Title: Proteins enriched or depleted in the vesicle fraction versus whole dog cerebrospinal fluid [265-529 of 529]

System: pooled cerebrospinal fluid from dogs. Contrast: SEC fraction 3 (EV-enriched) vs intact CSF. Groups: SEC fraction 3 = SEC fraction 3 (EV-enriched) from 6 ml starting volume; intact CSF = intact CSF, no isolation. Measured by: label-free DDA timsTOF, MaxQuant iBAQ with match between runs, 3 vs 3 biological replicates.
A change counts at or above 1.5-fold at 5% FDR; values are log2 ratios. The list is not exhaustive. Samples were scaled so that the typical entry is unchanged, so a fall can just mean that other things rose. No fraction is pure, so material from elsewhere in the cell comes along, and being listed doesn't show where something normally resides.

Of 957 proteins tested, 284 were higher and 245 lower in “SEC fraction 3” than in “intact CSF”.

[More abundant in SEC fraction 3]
symbol,protein,log2_fold_change,replicates_agreeing
ELL,Inositol-3-phosphate synthase 1,+3.8,3/3
SMCHD1,Structural maintenance of chromosomes flexible hinge domain containing 1,+3.8,3/3
MYL6,Uncharacterized protein,+3.7,2/2
LOC479912,Glutathione transferase,+3.7,2/2
MYH9,Myosin-9,+3.7,3/3
SORD,Sorbitol dehydrogenase,+3.7,3/3
SBSPON,Somatomedin B and thrombospondin type 1 domain containing,+3.7,2/2
AHNAK,AHNAK nucleoprotein,+3.7,3/3
TNN,Tenascin N,+3.7,3/3
COL1A1,Collagen alpha-1(I) chain,+3.6,3/3
LDHA,L-lactate dehydrogenase,+3.6,3/3
H4C7,Histone H4,+3.6,2/2
YWHAB,Tyrosine 3-monooxygenase/tryptophan 5-monooxygenase activation protein beta,+3.6,2/2
XYLT1,Xylosyltransferase 1,+3.6,3/3
LAMA1,Laminin subunit alpha 1,+3.5,3/3
DMBT1,Deleted in malignant brain tumors 1 protein,+3.5,2/2
NDRG2,Protein NDRG2,+3.5,2/2
S100A13,S100 calcium binding protein A13,+3.4,2/2
ITIH1,Inter-alpha-trypsin inhibitor heavy chain 1,+3.4,3/3
LGI2,Leucine rich repeat LGI family member 2,+3.4,2/2
BGN,Biglycan,+3.4,3/3
COL15A1,Collagen type XV alpha 1 chain,+3.3,3/3
ADH5,S-(hydroxymethyl)glutathione dehydrogenase,+3.3,2/2
ESD,S-formylglutathione hydrolase,+3.3,2/2
OLFML2B,Olfactomedin like 2B,+3.3,2/2
APOB,Apolipoprotein B,+3.3,3/3
GPI,Glucose-6-phosphate isomerase,+3.2,2/2
NPEPPS,Aminopeptidase,+3.2,2/2
HSPA13,Heat shock 70 kDa protein 13,+3.2,3/3
MAMDC2,MAM domain containing 2,+3.2,3/3
ACTB,"Actin, cytoplasmic 1",+3.1,3/3
ANTXR1,ANTXR cell adhesion molecule 1,+3.1,2/2
FABP5,Uncharacterized protein,+3.1,3/3
YWHAQ,14-3-3 protein theta,+3.1,3/3
GPC1,Glypican-1,+3.1,2/2
MARCKS,Uncharacterized protein,+3.0,3/3
MFRP,Uncharacterized protein,+3.0,2/2
PRDX1,Peroxiredoxin-1,+3.0,3/3
CLIC1,Chloride intracellular channel protein,+3.0,3/3
ANXA3,Annexin,+2.9,2/2
LDHB,L-lactate dehydrogenase,+2.9,3/3
TPI1,Triosephosphate isomerase,+2.8,3/3
GSTO1,Glutathione-dependent dehydroascorbate reductase,+2.8,2/2
POSTN,Periostin,+2.8,2/2
LAMC1,Laminin subunit gamma 1,+2.8,3/3
LAMB2,Laminin subunit beta 2,+2.8,3/3
CRABP2,Cellular retinoic acid binding protein 2,+2.7,2/2
MATN2,Matrilin 2,+2.7,3/3
FGB,Fibrinogen beta chain,+2.7,3/3
SLC3A2,Solute carrier family 3 member 2,+2.7,3/3
FGG,Fibrinogen gamma chain,+2.7,3/3
ANGPTL1,Angiopoietin like 1,+2.6,3/3
CRP,Pentaxin,+2.6,2/2
TWF1,Twinfilin actin binding protein 1,+2.6,3/3
IFT27,Intraflagellar transport 27,+2.6,2/2
ITIH2,Inter-alpha-trypsin inhibitor heavy chain 2,+2.6,3/3
PARK7,Maillard deglycase,+2.6,3/3
BCAN,Brevican,+2.6,3/3
VNN1,Pantetheinase,+2.5,3/3
ITIH3,Uncharacterized protein,+2.5,3/3
APC,APC regulator of WNT signaling pathway,+2.5,3/3
DCN,Decorin,+2.5,3/3
APOC1,Apolipoprotein C-I,+2.5,3/3
FGA,Fibrinogen alpha chain,+2.5,3/3
MDH1,Malate dehydrogenase,+2.3,3/3
THY1,Thy-1 antigen,+2.3,3/3
MPI,Mannose-6-phosphate isomerase,+2.3,3/3
SRPX,Uncharacterized protein,+2.3,3/3
LAMA2,Laminin subunit alpha 2,+2.3,3/3
ANGPTL2,Angiopoietin like 2,+2.2,3/3
ARHGDIA,Rho GDP dissociation inhibitor alpha,+2.2,3/3
MATN4,Matrilin 4,+2.1,3/3
ACTN4,Actinin alpha 4,+2.1,3/3
VCL,Metavinculin,+2.1,3/3
ADPGK,ADP dependent glucokinase,+2.1,3/3
SLC44A2,Solute carrier family 44 member 2,+2.1,2/2
TAGLN2,Transgelin,+2.1,3/3
J9NWJ5,Thioredoxin,+2.0,3/3
DLA88,DLA class I alpha chain,+2.0,3/3
NID2,Nidogen 2,+1.9,3/3
TBX20,T-box transcription factor 20,+1.9,2/2
SLC6A12,Sodium- and chloride-dependent GABA transporter 2,+1.9,3/3
LBP,Lipopolysaccharide-binding protein,+1.9,3/3
PARP6,Pyruvate kinase,+1.9,3/3
PRG4,Proteoglycan 4,+1.9,3/3
GDI1,Rab GDP dissociation inhibitor alpha,+1.8,3/3
LAMB1,Laminin subunit beta 1,+1.8,3/3
C4BPA,Complement component 4 binding protein alpha,+1.8,3/3
APOM,Apolipoprotein M,+1.8,3/3
COL5A2,Collagen type V alpha 2 chain,+1.8,3/3
AGRN,Agrin,+1.8,3/3
HSPG2,Heparan sulfate proteoglycan 2,+1.8,3/3
PRELP,Proline and arginine rich end leucine rich repeat protein,+1.8,3/3
RELN,Reelin,+1.7,3/3
EMILIN1,Elastin microfibril interfacer 1,+1.7,3/3
TNR,Tenascin R,+1.7,3/3
LOC475497,Uncharacterized protein,+1.7,3/3
CANT1,Galectin-3-binding protein,+1.7,3/3
IGHM,Immunoglobulin heavy constant mu,+1.7,3/3
LOC609365,Uncharacterized protein,+1.6,3/3
NID1,Nidogen 1,+1.6,3/3
PCMT1,Protein-L-isoaspartate O-methyltransferase,+1.6,3/3
YWHAZ,14_3_3 domain-containing protein,+1.6,3/3
ENO2,2-phospho-D-glycerate hydro-lyase,+1.6,3/3
PRDX6,Peroxiredoxin-6,+1.5,3/3
LTBP1,Latent transforming growth factor beta binding protein 1,+1.5,3/3
GAPDH,Glyceraldehyde-3-phosphate dehydrogenase,+1.4,3/3
PFN1,Profilin,+1.4,3/3
PLTP,Phospholipid transfer protein,+1.4,3/3
ECM2,Extracellular matrix protein 2,+1.4,3/3
PCOLCE,Procollagen C-endopeptidase enhancer,+1.4,3/3
TNC,Tenascin C,+1.4,3/3
C8B,Complement component 8 subunit beta,+1.3,3/3
SPP2,Secreted phosphoprotein 2,+1.3,3/3
C6H16orf89,Chromosome 6 C16orf89 homolog,+1.3,3/3
H1-2,Histone H2B,+1.3,3/3
APOC3,Apolipoprotein C-III,+1.3,3/3
RARRES1,Retinoic acid receptor responder 1,+1.2,3/3
PROS1,Vitamin K-dependent protein S,+1.2,3/3
NEGR1,Neuronal growth regulator 1,+1.2,3/3
ISLR,Immunoglobulin superfamily containing leucine rich repeat,+1.1,3/3
FN1,Fibronectin,+1.1,3/3
SHBG,Sex hormone binding globulin,+1.1,3/3
VTN,Vitronectin,+1.1,3/3
PI4K2A,Phosphoglycerate mutase,+1.0,3/3
LY6H,Lymphocyte antigen 6 family member H,+1.0,3/3
LGALS1,Galectin,+0.9,3/3
Q9MZD3,Peptidyl-prolyl cis-trans isomerase,+0.9,3/3
EFEMP2,EGF containing fibulin extracellular matrix protein 2,+0.9,3/3
CD5L,Apoptosis inhibitor of macrophage,+0.9,3/3
SERPIND1,Serpin family D member 1,+0.8,3/3
ATP6AP2,ATPase H(+)-transporting lysosomal accessory protein 2,+0.7,3/3

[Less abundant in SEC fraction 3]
gene,description,log2_fold_change,replicates_agreeing
B2M,Beta-2-microglobulin,-2.5,3/3
MGAM,Maltase-glucoamylase,-2.5,3/3
PTGDS,Prostaglandin-H2 D-isomerase,-2.5,3/3
QPCT,Glutaminyl-peptide cyclotransferase,-2.5,2/2
APBB1,Amyloid beta precursor protein binding family B member 1,-2.5,3/3
MLEC,Malectin,-2.5,2/2
APM1,Adiponectin,-2.5,3/3
APLP2,Amyloid beta precursor like protein 2,-2.5,3/3
SEZ6L,Seizure related 6 homolog like,-2.5,3/3
CLEC3B,C-type lectin domain family 3 member B,-2.5,3/3
DNASE2,Deoxyribonuclease II,-2.5,3/3
MPZL1,Myelin protein zero like 1,-2.5,3/3
SCRG1,Stimulator of chondrogenesis 1,-2.5,3/3
ARMH4,Armadillo like helical domain containing 4,-2.4,3/3
TFRC,Transferrin receptor protein 1,-2.4,3/3
AHSG,Alpha-2-HS-glycoprotein,-2.4,3/3
H9GWR8,Uncharacterized protein,-2.4,3/3
CPD,Carboxypeptidase D,-2.4,3/3
J9P0D4,Ig-like domain-containing protein,-2.4,2/2
HP,Haptoglobin,-2.3,3/3
LMAN2,Vesicular integral-membrane protein VIP36,-2.3,3/3
AFP,Alpha fetoprotein,-2.3,3/3
L7N0E7,Uncharacterized protein,-2.3,2/2
CTSF,Cathepsin F,-2.3,3/3
B4GAT1,"Beta-1,4-glucuronyltransferase 1",-2.2,3/3
NRCAM,Neuronal cell adhesion molecule,-2.2,3/3
NUCB1,Nucleobindin-1,-2.2,3/3
NPTX2,Neuronal pentraxin 2,-2.2,3/3
A0A5F4DCY9,Ig-like domain-containing protein,-2.2,3/3
IGF2,Insulin-like growth factor II,-2.2,3/3
L7N0F2,Ig-like domain-containing protein,-2.2,3/3
CNTN6,Contactin 6,-2.2,3/3
NPTX1,Neuronal pentraxin 1,-2.2,3/3
RARRES2,Chemerin,-2.2,3/3
SERPINA11,Serpin family A member 11,-2.2,3/3
WFIKKN2,Uncharacterized protein,-2.1,3/3
SERPINC1,Antithrombin-III,-2.1,3/3
VSTM2A,V-set and transmembrane domain containing 2A,-2.1,3/3
MAN1A1,"alpha-1,2-Mannosidase",-2.1,3/3
Q7M321,Plasmin,-2.1,3/3
CFI,Complement factor I,-2.1,3/3
CFB,C3/C5 convertase,-2.1,3/3
PTPRS,Protein-tyrosine-phosphatase,-2.1,3/3
TF,Beta-1 metal-binding globulin,-2.0,3/3
MMP-2,72 kDa gelatinase,-2.0,3/3
CHRDL1,Chordin like 1,-2.0,3/3
CSF1R,Receptor protein-tyrosine kinase,-2.0,3/3
CCL23,SCY domain-containing protein,-2.0,3/3
SGCE,Epsilon-sarcoglycan,-2.0,3/3
GPX3,Glutathione peroxidase,-2.0,3/3
APOH,Beta-2-glycoprotein 1,-2.0,3/3
MRC2,Mannose receptor C type 2,-2.0,3/3
GOLM1,Golgi membrane protein 1,-1.9,3/3
SCG2,Manserin,-1.9,3/3
DGCR2,C-type lectin domain-containing protein,-1.9,3/3
CGREF1,Uncharacterized protein,-1.9,3/3
F10,Coagulation factor X,-1.9,3/3
PLG,Plasminogen,-1.9,3/3
IGSF8,Immunoglobulin superfamily member 8,-1.8,3/3
HABP2,Hyaluronan binding protein 2,-1.8,3/3
A0A5F4CWK7,Ig-like domain-containing protein,-1.8,3/3
RDX,Radixin,-1.8,3/3
NRN1,Neuritin 1,-1.8,3/3
NFASC,Neurofascin,-1.8,3/3
ALB,Albumin,-1.8,3/3
A0A5F4DC46,Endostatin domain-containing protein,-1.8,3/3
SMPDL3A,Acid sphingomyelinase-like phosphodiesterase,-1.8,3/3
TIMP1,Metalloproteinase inhibitor 1,-1.8,3/3
SELENOP,SelP_N domain-containing protein,-1.8,2/2
IL1RAP,Interleukin 1 receptor accessory protein,-1.8,3/3
SERPING1,Serpin family G member 1,-1.7,3/3
LOC607874,Cystatin domain-containing protein,-1.7,3/3
APLP1,Amyloid beta precursor like protein 1,-1.7,3/3
CPB2,Carboxypeptidase B2,-1.7,3/3
PLXDC1,Plexin domain containing 1,-1.7,3/3
CNTN2,Contactin 2,-1.7,3/3
EXTL2,Exostosin like glycosyltransferase 2,-1.7,3/3
F11,Prekallikrein,-1.7,3/3
SERPINA1,Serpin family A member 1,-1.7,3/3
A0A5F4CSF0,Ig-like domain-containing protein,-1.6,3/3
VSIG4,V-set and immunoglobulin domain containing 4,-1.6,3/3
Dkk-3,Dickkopf 3 homolog,-1.6,3/3
ADAMTS1,ADAM metallopeptidase with thrombospondin type 1 motif 1,-1.6,3/3
CRTAC1,Cartilage acidic protein 1,-1.6,3/3
A0A5F4CPZ6,Ig-like domain-containing protein,-1.6,3/3
ST14,ST14 transmembrane serine protease matriptase,-1.6,3/3
CSF1,Colony stimulating factor 1,-1.6,3/3
CNTN1,Contactin 1,-1.6,3/3
J9P9J6,Uncharacterized protein,-1.6,3/3
TIMP2,Metalloproteinase inhibitor 2,-1.5,3/3
LTBP4,Latent transforming growth factor beta binding protein 4,-1.5,3/3
NCAM2,Neural cell adhesion molecule 2,-1.5,3/3
AMBP,Alpha-1-microglobulin,-1.5,3/3
MFAP5,Microfibril associated protein 5,-1.5,3/3
CLSTN1,Uncharacterized protein,-1.5,3/3
TAGLN,Transgelin,-1.5,3/3
SOD1,Superoxide dismutase [Cu-Zn],-1.5,3/3
PI16,Peptidase inhibitor 16,-1.4,3/3
KNG1,Kininogen 1,-1.4,3/3
ALCAM,CD166 antigen,-1.4,3/3
CYCS,Cytochrome c,-1.4,3/3
MGP,Matrix Gla protein,-1.4,3/3
JCHAIN,Joining chain of multimeric IgA and IgM,-1.3,3/3
LSAMP,Limbic system associated membrane protein,-1.3,3/3
CUTA,CutA divalent cation tolerance homolog,-1.3,3/3
CHL1,Cell adhesion molecule L1 like,-1.3,3/3
ITIH4,Inter-alpha-trypsin inhibitor heavy chain 4,-1.3,3/3
SPON1,F-spondin,-1.3,3/3
PEPD,Peptidase D,-1.2,3/3
CP,Ceruloplasmin,-1.2,3/3
SPARC,Osteonectin,-1.2,3/3
AGT,Angiotensin 1-10,-1.2,3/3
GOT1,Aspartate aminotransferase,-1.2,3/3
SEZ6L2,Seizure related 6 homolog like 2,-1.2,3/3
F12,Uncharacterized protein,-1.2,3/3
SPARCL1,SPARC-like protein 1,-1.1,3/3
LOC611458,Uncharacterized protein,-1.1,3/3
PCSK1N,Proprotein convertase subtilisin/kexin type 1 inhibitor,-1.1,3/3
CDH2,Cadherin-2,-1.1,3/3
C5NM83,Chromogranin A,-1.1,3/3
NTM,Neurotrimin,-1.0,3/3
SERPINA5,SERPIN domain-containing protein,-1.0,3/3
FGL2,Fibrinogen like 2,-1.0,3/3
NCAM1,Neural cell adhesion molecule 1,-0.9,3/3
PAM,Peptidylglycine alpha-amidating monooxygenase,-0.9,3/3
APOD,Apolipoprotein D,-0.9,3/3
C1S,Complement C1s,-0.9,3/3
LUM,Lumican,-0.9,3/3
ALDOC,Fructose-bisphosphate aldolase,-0.8,3/3
FETUB,Fetuin B,-0.8,3/3
OGN,Mimecan,-0.8,3/3
C7,Complement C7,-0.8,3/3
SERPINA3,SERPIN domain-containing protein,-0.6,3/3